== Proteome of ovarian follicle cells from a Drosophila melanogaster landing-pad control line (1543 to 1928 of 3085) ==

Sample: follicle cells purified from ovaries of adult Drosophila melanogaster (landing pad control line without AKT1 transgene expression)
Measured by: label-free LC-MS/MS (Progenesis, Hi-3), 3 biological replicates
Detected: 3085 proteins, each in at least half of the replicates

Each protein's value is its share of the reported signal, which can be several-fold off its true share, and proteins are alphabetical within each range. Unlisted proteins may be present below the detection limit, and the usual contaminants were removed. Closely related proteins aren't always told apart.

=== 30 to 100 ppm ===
id,protein
108743651,
116007140,"CG32699, isoform B"
116007528,"CG12547, isoform A"
116806220,
116811971,
1206021,hook
1279382,spliceosomal protein
1279384,hypothetical protein
13446608,putative helicase Ski2
1511646,retinoid- and fatty acid-binding glycoprotein
1536790,
157819,lethal(2)giant larvae protein p127
158200,Dras1 protein
158420737,cytochrome b5
161076197,"Poly-(ADP-ribose) polymerase, isoform B"
161076367,"vacuolar protein sorting 13, isoform A"
161076848,
161077031,"CG34439, isoform B"
161077121,"Z band alternatively spliced PDZ-motif protein 52, isoform F"
161077140,NADPH oxidase
161077876,
161078179,
161078319,"translin associated factor X, isoform B"
161083322,"neurexin IV, isoform B"
16184229,
16197961,
16198299,
162944912,
162951723,
162951765,
16768454,
16768964,
17136246,"infertile crescent, isoform A"
17136250,"Actin-related protein 2/3 complex, subunit 1, isoform A"
17136376,"armadillo, isoform A"
17136444,RNA polymerase II 140kD subunit
17137156,single stranded-binding protein c31A
17137200,licorne
17137240,"capsuleen, isoform A"
17137420,aminolevulinate synthase
17137458,"visceral mesodermal armadillo-repeats, isoform B"
17137528,
17137558,"transportin, isoform A"
17137700,signal transducing adaptor molecule
17137746,
17137790,G protein alphai subunit 65A
17647277,chorion protein 15
17647337,"dihydropteridine reductase, isoform A"
17647429,"fimbrin, isoform A"
17647469,glued
17647581,"lark, isoform A"
17647671,mitochondrial ribosomal protein L20
17647699,"mitochondrial ribosomal protein S7, isoform A"
17647709,"myosin 31DF, isoform A"
17647809,"phosphofructokinase, isoform A"
17648033,"tetratricopeptide repeat protein 2, isoform A"
17648067,"tetraspanin 42Ee, isoform A"
17736989,"annexin B11, isoform A"
17737284,sans fille
17737463,"imitation SWI, isoform A"
17737911,mitochondrial ribosomal protein L40
17737961,mitochondrial ribosomal protein L11
17738009,mitochondrial ribosomal protein S11
17861680,
17864136,"discs overgrown, isoform C"
17864322,"innexin 3, isoform A"
17864424,"protein phosphatase 19C, isoform A"
17864462,"Tryptophanyl-tRNA synthetase, isoform B"
17933550,"Ras-related protein, isoform C"
17933574,"cut up, isoform A"
17944383,
17944540,
17946152,
17946420,
17986127,"mitochondrial ribosomal protein S6, isoform A"
17998687,"kurtz, isoform A"
18079279,ribonucleoside diphosphate reductase small subunit
1854503,glutamate dehydrogenase (NAD(P)+)
18857983,"CG11284, isoform A"
18858025,
18858117,
18859657,vacuolar protein sorting 4
18859757,
18859849,
18860065,
189181799,
189182142,
18921125,
189459054,
189459186,
1916547,
1929040,drICE protein
19528285,
195481905,
19920346,"CG14207, isoform A"
19920386,
19920412,"CG1486, isoform A"
19920492,iris
19920508,
19920526,"mitochondrial ribosomal protein L48, isoform A"
19920760,
19920764,"oscillin, isoform A"
19920786,"CG9107, isoform B"
19920832,epsilonCOP
19920834,
19920846,
19921018,"CG4594, isoform A"
19921048,
19921332,mitochondrial transcription termination factor
19921636,"Cullin-2, isoform B"
19921660,"lethal (2) NC136, isoform A"
19921716,"CG30159, isoform A"
19921784,"nucleoporin 44A, isoform A"
19921872,mystery 45A
19922002,"CG7712, isoform A"
19922090,"CG8839, isoform A"
19922098,
19922160,glutathione S transferase E14
19922420,"CG8963, isoform A"
19922422,
19922432,
19922778,"GDP-4-keto-6-deoxy-D-mannose 3,5-epimerase/4-reductase"
19922796,"lethal (2) k09913, isoform C"
19922844,shutdown
19922862,thoc5
19923024,"CG13887, isoform B"
19923034,"Sac1, isoform A"
201065497,
201065551,
201065679,
201066187,
20128807,
20128895,
20129021,mitochondrial ribosomal protein L49
20129055,"required for cell differentiation 1 ortholog, isoform B"
20129101,"cystathionine beta-synthase, isoform A"
20129243,
20129359,"CG8552, isoform A"
20129377,lethal (2) k12914
20129455,Palmitoyl-protein thioesterase 2
20129613,"acinus, isoform A"
20129811,"glutathione S transferase E13, isoform A"
20129819,"vacuolar H[+] ATPase accessory protein AC45, isoform B"
20129835,
20129961,
20129985,
20130001,
20130125,
20130139,juvenile hormone epoxide hydrolase 1
20130157,
20130193,
20130215,"CG10320, isoform A"
20151801,
20544156,"fumble, isoform B"
206725554,
209418022,
211938609,
21355185,
21355241,
21355253,"CG6259, isoform A"
21355293,"Ran binding protein 3, isoform A"
21355333,
21355443,"CG1129, isoform A"
21355559,
21355907,"CG9393, isoform A"
21355955,
21356275,
21356443,"CG6404, isoform B"
21356473,
21356563,"Rac2, isoform A"
21356587,"CG13397, isoform A"
21356591,protein associated with topo II related - 1
21356751,
21356791,"SMU1 ortholog, isoform A"
21356855,"Dek, isoform B"
21357097,
21357109,
21357329,"CG9391, isoform A"
21357439,
21357445,"CG12360, isoform A"
21357573,"arginine methyltransferase 3, isoform A"
21357693,"zero population growth, isoform A"
21357721,ALG-2 interacting protein X
21357833,
21358081,
21358121,
21358129,
21358413,twinfilin
21358417,
21358503,mitochondrial ribosomal protein L46
21358529,
21358571,
21428760,
21430640,
21430920,
21430922,
21483398,
21552985,UDP-N-acetylgalactosamine: polypeptide N-acetylgalactosaminyltransferase 2
21711759,
218505995,
22024078,COP9 complex homolog subunit 7
22024124,"gartenzwerg, isoform B"
221307698,
221330522,"snipper, isoform G"
223968147,
225579817,unknown
2286211,putative ARF1 GTPase activating protein
2290772,AP-3 delta-adaptin subunit
23397593,
241021,exuperantia
24581327,
24582272,"transport and golgi organization 1, isoform A"
24583258,"Niemann-Pick type C-1a, isoform A"
24583513,
24585022,
24585720,"CG1416, isoform A"
24585954,"Ars2, isoform A"
24586500,"Cullin-4, isoform A"
24639234,
24639643,
24639667,mitochondrial ribosomal protein L33
24639992,
24640096,topoisomerase 3beta
24640586,"CG12125, isoform A"
24641180,
24642168,"scamp, isoform A"
24642358,"stromal interaction molecule, isoform A"
24642649,
24642822,
24643343,Ranbp21
24643367,
24643394,"Pmp70, isoform A"
24644016,
24644436,
24645087,mitochondrial ribosomal protein S18A
24645272,"D1 chromosomal protein, isoform A"
24645885,
24646146,"CG18347, isoform A"
24646155,
24646159,
24646278,
24646286,
24647113,"CG6218, isoform A"
24647293,black pearl
24647702,lethal (3) 07882
24647704,"splicing factor 1, isoform A"
24647938,nucleoporin 43
24648670,O-GlcNAcase
24648686,AP-2sigma
24648786,
24650445,"CG6330, isoform A"
24651149,
24651641,"CG11337, isoform A"
24651972,
24652208,
24653276,"serine palmitoyltransferase subunit I, isoform A"
24653314,
24653501,"Argonaute-1, isoform A"
24653885,eIF2B-gamma
24653912,
24653953,
24654914,"CG32479, isoform A"
24655393,
24656644,"CG11505, isoform B"
24656903,
24657023,
24657225,"fermitin 1, isoform A"
24657386,"CG14997, isoform A"
24657454,
24657961,"Gp150, isoform D"
24658098,quaking related 58E-2
24658214,mitochondrial alanyl-tRNA synthetase
24658555,"DnaJ-like-1, isoform A"
24658569,"Ubiquitin-specific protease 64E, isoform A"
24659436,nudel
24659567,"veloren, isoform A"
24659997,signal recognition particle protein 19
24660212,"liquid facets, isoform B"
24660822,
24661815,alpha-Tubulin at 67C
24663874,
24665368,"multiple inositol polyphosphate phosphatase 1, isoform A"
24665524,"CG9706, isoform A"
24665973,"CG7564, isoform A"
24666151,"CG7441, isoform A"
24666528,COP9 complex homolog subunit 1 b
24667085,"CG7770, isoform A"
24667992,"CG11309, isoform B"
24668758,
24762418,
24762582,mitochondrial ribosomal protein S17
24762614,"Sterile20-like kinase, isoform B"
25012361,"RE08130p, partial"
25012455,"RE23622p, partial"
25012464,"RE24907p, partial"
25012483,
255918253,
27819918,"LD36566p, partial"
27819920,"LD36812p, partial"
27819980,"LD19356p, partial"
281361155,"glutathione S transferase T3, isoform B"
281361540,mitochondrial ribosomal protein L37
281362159,
281362528,"caliban, isoform B"
281364426,"Rtnl1, isoform H"
281366731,"unextended, isoform E"
281376934,"tho2, isoform B"
283046854,
2851430,Glucose-6-phosphate 1-dehydrogenase
28557557,
28571412,"carmine, isoform A"
28571655,
28571807,mitochondrial ribosomal protein L35
28571955,
28572124,
28573181,
28573446,
28573544,
28573732,otefin
28574622,"translocase of outer membrane 20, isoform A"
28574694,mitochondrial ribosomal protein S2
28574808,
28574983,
2947310,nucleoporin
295872918,
320542461,"CG42724, isoform C"
320542679,"karmoisin, isoform B"
320543561,"Nipped-A, isoform E"
320544031,"CG8446, isoform E"
320544855,"sister of Yb, isoform B"
323301112,
326633289,
359279976,
3649670,
372810448,
380862401,
383286760,
38422431,lamin B receptor
386763700,"terribly reduced optic lobes, isoform L"
386764191,"IGF-II mRNA-binding protein, isoform L"
386766392,"multiple ankyrin repeats single KH domain, isoform C"
386766780,"tropomodulin, isoform N"
386767608,"ced-6, isoform D"
386767824,"CG8771, isoform C"
386769981,"CG43346, isoform A"
386771121,"CG5114, isoform B"
429892666,
442615387,"Sex lethal, isoform X"
442615951,"discs large 1, isoform R"
442616503,"shibire, isoform N"
442616977,"CG14222, isoform B"
442618214,"pasilla, isoform R"
442619752,"PP2A-B', isoform Q"
442623736,"atypical protein kinase C, isoform J"
442623769,"relative of woc, isoform C"
442624243,"par-1, isoform X"
442624491,"asrij, isoform B"
442627689,"target of rapamycin, isoform B"
442630042,"CG14977, isoform B"
442630954,"Autophagy-specific gene 18, isoform D"
442632849,"multiprotein bridging factor 1, isoform E"
45549090,notchless
45549423,
45550758,
45550998,"fructose-1,6-bisphosphatase, isoform B"
45551541,"calcium-independent phospholipase A2 VIA, isoform B"
45552010,"CG2246, isoform A"
45552231,
456627,
483978074,
4914494,pacman protein
544583644,
62471721,
62484318,"Npl4 ortholog, isoform A"
62862424,"CG41099, isoform C"
6691806,
68051667,
7211777,
7799043,ubiquitin conjugating enzyme
78707212,
80979033,Argonaute-2
8573378,
85857558,
85861019,
90855757,
969095,"no-on transient A-like protein, partial"